# Sus scrofa N-alpha-acetyltransferase 35, NatC auxiliary subunit (NAA35)

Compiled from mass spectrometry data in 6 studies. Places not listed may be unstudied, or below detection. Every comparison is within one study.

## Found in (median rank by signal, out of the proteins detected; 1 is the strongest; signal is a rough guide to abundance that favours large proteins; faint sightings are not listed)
* granulosa cells [#2100 of 4300 (1 study)]
* pancreatic ductal organoids [#3500 of 8300 (1 study)]
* pituitary gland [#3500 of 6400 (1 study)]
* pancreas [#3700 of 6500 (2 studies)]
* anterior pituitary cells [#4300 of 6400 (1 study)]